## Receptor-like protein 50 (RLP50) in Arabidopsis thaliana [Q93YT3]

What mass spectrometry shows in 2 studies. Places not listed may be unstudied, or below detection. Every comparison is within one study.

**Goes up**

* leaves of mature rosette of Arabidopsis thaliana | ciaf1-1 mutant vs wild type Col-0 | 1.8-fold (n=2)
* leaves of 28-day-old Arabidopsis thaliana plants | pNHP1 line vs wild type | quantified only in pNHP1 (n=3)
* leaves of 28-day-old Arabidopsis thaliana plants | pNHP2 line vs wild type | quantified only in pNHP2 (n=3)